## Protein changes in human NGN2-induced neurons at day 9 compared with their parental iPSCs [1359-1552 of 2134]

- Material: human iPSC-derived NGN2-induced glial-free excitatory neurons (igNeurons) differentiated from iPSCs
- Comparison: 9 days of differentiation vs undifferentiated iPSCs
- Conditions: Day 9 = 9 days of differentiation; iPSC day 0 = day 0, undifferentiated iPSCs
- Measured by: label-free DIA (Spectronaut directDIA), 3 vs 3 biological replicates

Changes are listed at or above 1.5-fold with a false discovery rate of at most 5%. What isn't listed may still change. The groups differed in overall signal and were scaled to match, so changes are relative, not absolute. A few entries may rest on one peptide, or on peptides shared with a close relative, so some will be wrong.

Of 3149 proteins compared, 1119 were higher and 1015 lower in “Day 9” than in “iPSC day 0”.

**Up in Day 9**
Gene	Protein name	Fold change	Same direction in
MBLAC2	Acyl-coenzyme A thioesterase MBLAC2	2.5x	3/3
VPS25	Vacuolar protein-sorting-associated protein 25	2.5x	3/3
OPA1	Dynamin-like GTPase OPA1, mitochondrial	2.5x	3/3
ARID3A	AT-rich interactive domain-containing protein 3A	2.5x	3/3
RALGAPA1	Ral GTPase-activating protein subunit alpha-1	2.4x	3/3
RAC1	Ras-related C3 botulinum toxin substrate 1	2.4x	3/3
AGK	Acylglycerol kinase, mitochondrial	2.4x	3/3
MAP2K4	Dual specificity mitogen-activated protein kinase kinase 4	2.4x	3/3
SDR39U1	Epimerase family protein SDR39U1	2.4x	3/3
TMED7	Transmembrane emp24 domain-containing protein 7	2.4x	3/3
MAP4K4	Mitogen-activated protein kinase kinase kinase kinase 4	2.4x	3/3
VPS16	Vacuolar protein sorting-associated protein 16 homolog	2.4x	3/3
PFDN5	Prefoldin subunit 5	2.4x	3/3
ATP5MG	ATP synthase F(0) complex subunit g, mitochondrial	2.4x	3/3
RAB4A	Ras-related protein Rab-4A	2.4x	3/3
AGTPBP1	Cytosolic carboxypeptidase 1	2.4x	3/3
TSC2	Tuberin	2.4x	3/3
HNRNPA2B1	Heterogeneous nuclear ribonucleoproteins A2/B1	2.4x	3/3
VDAC2	Non-selective voltage-gated ion channel VDAC2	2.4x	3/3
MARCHF5	E3 ubiquitin-protein ligase MARCHF5	2.4x	3/3
CAMK2G	Calcium/calmodulin-dependent protein kinase type II subunit gamma	2.4x	3/3
NDUFS8	NADH dehydrogenase [ubiquinone] iron-sulfur protein 8, mitochondrial	2.4x	3/3
CYB5A	Cytochrome b5	2.4x	3/3
ESD	S-formylglutathione hydrolase	2.4x	3/3
MINK1	Misshapen-like kinase 1	2.4x	3/3
CAPN2	Calpain-2 catalytic subunit	2.4x	3/3
WASF3	Actin-binding protein WASF3	2.4x	3/3
LRSAM1	E3 ubiquitin-protein ligase LRSAM1	2.4x	3/3
RALGAPB	Ral GTPase-activating protein subunit beta	2.4x	3/3
TMEM167A	Protein kish-A	2.4x	3/3
APC	Adenomatous polyposis coli protein	2.4x	3/3
SEL1L	Protein sel-1 homolog 1	2.4x	3/3
FECH	Ferrochelatase, mitochondrial	2.4x	3/3
PFKM	ATP-dependent 6-phosphofructokinase, muscle type	2.3x	3/3
GATD1	Glutamine amidotransferase-like class 1 domain-containing protein 1	2.3x	3/3
TUBB	Tubulin beta chain	2.3x	3/3
ZNF326	DBIRD complex subunit ZNF326	2.3x	3/3
RALA	Ras-related protein Ral-A	2.3x	3/3
SUCLG1	Succinate--CoA ligase [ADP/GDP-forming] subunit alpha, mitochondrial	2.3x	3/3
EPHX1	Epoxide hydrolase 1	2.3x	3/3
C2CD5	C2 domain-containing protein 5	2.3x	3/3
MT-ND4	NADH-ubiquinone oxidoreductase chain 4	2.3x	3/3
OGDH	2-oxoglutarate dehydrogenase complex component E1	2.3x	3/3
GSN	Gelsolin	2.3x	3/3
KATNB1	Katanin p80 WD40 repeat-containing subunit B1	2.3x	3/3
DNM3	Dynamin-3	2.3x	3/3
DCP1A	mRNA-decapping enzyme 1A	2.3x	3/3
OXSR1	Serine/threonine-protein kinase OSR1	2.3x	3/3
DLD	Dihydrolipoyl dehydrogenase, mitochondrial	2.3x	3/3
ACAT1	Acetyl-CoA acetyltransferase, mitochondrial	2.3x	3/3
RAB7A	Ras-related protein Rab-7a	2.3x	3/3
PGM2L1	Glucose 1,6-bisphosphate synthase	2.3x	3/3
AKR7A2	Aflatoxin B1 aldehyde reductase member 2	2.3x	3/3
ATP5ME	ATP synthase F(0) complex subunit e, mitochondrial	2.3x	3/3
FAM177A1	Protein FAM177A1	2.3x	3/3
USP47	Ubiquitin carboxyl-terminal hydrolase 47	2.3x	3/3
CRABP2	Cellular retinoic acid-binding protein 2	2.3x	3/3
CMIP	C-Maf-inducing protein	2.3x	3/3
DCAKD	Dephospho-CoA kinase domain-containing protein	2.3x	3/3
MAP2K2	Dual specificity mitogen-activated protein kinase kinase 2	2.3x	3/3
PPP1R7	Protein phosphatase 1 regulatory subunit 7	2.3x	3/3
EIF4A2	Eukaryotic initiation factor 4A-II	2.3x	3/3
JPT1	Jupiter microtubule associated homolog 1	2.3x	3/3
DCXR	L-xylulose reductase	2.3x	3/3
ALDH2	Aldehyde dehydrogenase, mitochondrial	2.3x	3/3
KGD4	Alpha-ketoglutarate dehydrogenase component 4	2.3x	3/3
ANK3	Ankyrin-3	2.3x	3/3
RAB14	Ras-related protein Rab-14	2.3x	3/3
UBQLN1	Ubiquilin-1	2.3x	3/3
VPS45	Vacuolar protein sorting-associated protein 45	2.2x	3/3
BLMH	Bleomycin hydrolase	2.2x	3/3
CASP3	Caspase-3	2.2x	3/3
CAMK2D	Calcium/calmodulin-dependent protein kinase type II subunit delta	2.2x	3/3
ARHGAP17	Rho GTPase-activating protein 17	2.2x	3/3
NCDN	Neurochondrin	2.2x	3/3
CS	Citrate synthase, mitochondrial	2.2x	3/3
NIT1	Deaminated glutathione amidase	2.2x	3/3
RTN3	Reticulon-3	2.2x	3/3
VAPB	Vesicle-associated membrane protein-associated protein B/C	2.2x	3/3
STK39	STE20/SPS1-related proline-alanine-rich protein kinase	2.2x	3/3
PRDX1	Peroxiredoxin-1	2.2x	3/3
OCIAD2	OCIA domain-containing protein 2	2.2x	3/3
RELCH	RAB11-binding protein RELCH	2.2x	3/3
NOB1	RNA-binding protein NOB1	2.2x	2/2
VBP1	Prefoldin subunit 3	2.2x	3/3
ACOT7	Cytosolic acyl coenzyme A thioester hydrolase	2.2x	3/3
SEPTIN7	Septin-7	2.2x	3/3
MACF1	Microtubule-actin cross-linking factor 1, isoforms 1/2/3/4/5	2.2x	3/3
EHD1	EH domain-containing protein 1	2.2x	3/3
TES	Testin	2.2x	3/3
GPHN	Gephyrin	2.2x	3/3
AKR1A1	Aldo-keto reductase family 1 member A1	2.2x	3/3
LIN28B	Protein lin-28 homolog B	2.1x	3/3
NDUFB7	NADH dehydrogenase [ubiquinone] 1 beta subcomplex subunit 7	2.1x	3/3
ATP5F1B	ATP synthase F(1) complex subunit beta, mitochondrial	2.1x	3/3
PIGS	GPI-anchor transamidase component PIGS	2.1x	3/3
WNK2	Serine/threonine-protein kinase WNK2	2.1x	3/3

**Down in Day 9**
Gene name	Protein name	Fold change	Same direction in
PHF6	PHD finger protein 6	2.3x	3/3
RANBP1	Ran-specific GTPase-activating protein	2.3x	3/3
DCUN1D5	DCN1-like protein 5	2.3x	3/3
SMARCAD1	SWI/SNF-related matrix-associated actin-dependent regulator of chromatin subfamily A containing DEAD/H box 1	2.3x	3/3
METTL1	tRNA (guanine-N(7)-)-methyltransferase	2.3x	3/3
RPS6KA1	Ribosomal protein S6 kinase alpha-1	2.3x	2/2
RSU1	Ras suppressor protein 1	2.3x	3/3
NUDC	Nuclear migration protein nudC	2.3x	3/3
SMC1A	Structural maintenance of chromosomes protein 1A	2.3x	3/3
SELENOH	Selenoprotein H	2.3x	3/3
HSPA9	Stress-70 protein, mitochondrial	2.3x	3/3
U2SURP	U2 snRNP-associated SURP motif-containing protein	2.2x	3/3
THRAP3	Thyroid hormone receptor-associated protein 3	2.2x	3/3
EIF3H	Eukaryotic translation initiation factor 3 subunit H	2.2x	3/3
EIF3A	Eukaryotic translation initiation factor 3 subunit A	2.2x	3/3
NUP62	Nuclear pore glycoprotein p62	2.2x	3/3
BUB3	Mitotic checkpoint protein BUB3	2.2x	3/3
RNF20	E3 ubiquitin-protein ligase BRE1A	2.2x	3/3
ANAPC1	Anaphase-promoting complex subunit 1	2.2x	3/3
MTHFD2	Bifunctional methylenetetrahydrofolate dehydrogenase/cyclohydrolase, mitochondrial	2.2x	3/3
FIP1L1	Pre-mRNA 3'-end-processing factor FIP1	2.2x	3/3
NPM1	Nucleophosmin	2.2x	3/3
RANGAP1	Ran GTPase-activating protein 1	2.2x	3/3
YTHDF2	YTH domain-containing family protein 2	2.2x	3/3
NOP58	Nucleolar protein 58	2.2x	3/3
RPS13	Small ribosomal subunit protein uS15	2.2x	3/3
CSDE1	Cold shock domain-containing protein E1	2.2x	3/3
LTA4H	Leukotriene A-4 hydrolase	2.2x	3/3
KDM3B	Lysine-specific demethylase 3B	2.2x	3/3
S100A11	Protein S100-A11	2.2x	3/3
MRPS9	Small ribosomal subunit protein uS9m	2.2x	3/3
TRIM28	Transcription intermediary factor 1-beta	2.2x	3/3
GCN1	Stalled ribosome sensor GCN1	2.2x	3/3
NUP88	Nuclear pore complex protein Nup88	2.2x	3/3
DHX15	ATP-dependent RNA helicase DHX15	2.2x	3/3
EZR	Ezrin	2.2x	3/3
NUP107	Nuclear pore complex protein Nup107	2.2x	3/3
FANCI	Fanconi anemia group I protein	2.2x	3/3
YME1L1	ATP-dependent zinc metalloprotease YME1L1	2.2x	3/3
APEH	Acylamino-acid-releasing enzyme	2.2x	3/3
EIF5B	Eukaryotic translation initiation factor 5B	2.2x	3/3
EIF4H	Eukaryotic translation initiation factor 4H	2.2x	3/3
ZMYM2	Zinc finger MYM-type protein 2	2.1x	3/3
NOP9	Nucleolar protein 9	2.1x	3/3
XRCC5	X-ray repair cross-complementing protein 5	2.1x	3/3
PIN4	Peptidyl-prolyl cis-trans isomerase NIMA-interacting 4	2.1x	3/3
HCFC1	Host cell factor 1	2.1x	3/3
EIF3I	Eukaryotic translation initiation factor 3 subunit I	2.1x	3/3
CNBP	CCHC-type zinc finger nucleic acid binding protein	2.1x	3/3
DHCR7	7-dehydrocholesterol reductase	2.1x	3/3
CERT1	Ceramide transfer protein	2.1x	3/3
SF3B1	Splicing factor 3B subunit 1	2.1x	3/3
SND1	Staphylococcal nuclease domain-containing protein 1	2.1x	3/3
GATAD2A	Transcriptional repressor p66-alpha	2.1x	3/3
SYMPK	Symplekin	2.1x	3/3
SLC2A3	Solute carrier family 2, facilitated glucose transporter member 3	2.1x	3/3
FDPS	Farnesyl pyrophosphate synthase	2.1x	3/3
EIF3E	Eukaryotic translation initiation factor 3 subunit E	2.1x	3/3
SYNCRIP	Heterogeneous nuclear ribonucleoprotein Q	2.1x	3/3
PPP4C	Serine/threonine-protein phosphatase 4 catalytic subunit	2.1x	3/3
IARS1	Isoleucine--tRNA ligase, cytoplasmic	2.1x	3/3
POLR2B	DNA-directed RNA polymerase II subunit RPB2	2.1x	3/3
SORD	Sorbitol dehydrogenase	2.1x	3/3
ETF1	Eukaryotic peptide chain release factor subunit 1	2.1x	3/3
EIF2S1	Eukaryotic translation initiation factor 2 subunit 1	2.1x	3/3
HSPH1	Heat shock protein 105 kDa	2.1x	3/3
MTAP	S-methyl-5'-thioadenosine phosphorylase	2.1x	3/3
SLIRP	SRA stem-loop-interacting RNA-binding protein, mitochondrial	2.1x	3/3
RNF2	E3 ubiquitin-protein ligase RING2	2.1x	3/3
EFHD2	EF-hand domain-containing protein D2	2.1x	3/3
FXR1	RNA-binding protein FXR1	2.1x	3/3
TRIM33	E3 ubiquitin-protein ligase TRIM33	2.1x	3/3
RAN	GTP-binding nuclear protein Ran	2.1x	3/3
UPF2	Regulator of nonsense transcripts 2	2.1x	3/3
ATIC	Bifunctional purine biosynthesis protein ATIC	2.1x	3/3
SLC4A7	Sodium bicarbonate cotransporter 3	2.1x	3/3
ROR1	Inactive tyrosine-protein kinase transmembrane receptor ROR1	2.1x	2/2
SNRNP40	U5 small nuclear ribonucleoprotein 40 kDa protein	2.1x	3/3
EXOSC9	Exosome complex component RRP45	2.1x	3/3
PCBP1	Poly(rC)-binding protein 1	2.1x	3/3
PA2G4	Proliferation-associated protein 2G4	2.1x	3/3
SNCB	Beta-synuclein	2.1x	3/3
NOP2	28S rRNA (cytosine(4447)-C(5))-methyltransferase	2.1x	3/3
WDFY1	WD repeat and FYVE domain-containing protein 1	2.1x	3/3
GCLC	Glutamate--cysteine ligase catalytic subunit	2.1x	3/3
NELFA	Negative elongation factor A	2.1x	3/3
CBR1	Carbonyl reductase [NADPH] 1	2.1x	3/3
POLDIP3	Polymerase delta-interacting protein 3	2.1x	3/3
FERMT2	Fermitin family homolog 2	2.1x	3/3
NPC2	NPC intracellular cholesterol transporter 2	2.1x	3/3
LSM14A	Protein LSM14 homolog A	2.1x	3/3
EIF2A	Eukaryotic translation initiation factor 2A	2.1x	3/3
PPWD1	Peptidylprolyl isomerase domain and WD repeat-containing protein 1	2x	3/3
HEATR3	HEAT repeat-containing protein 3	2x	3/3
DHX29	ATP-dependent RNA helicase DHX29	2x	3/3
NUP43	Nucleoporin Nup43	2x	3/3
YEATS2	YEATS domain-containing protein 2	2x	3/3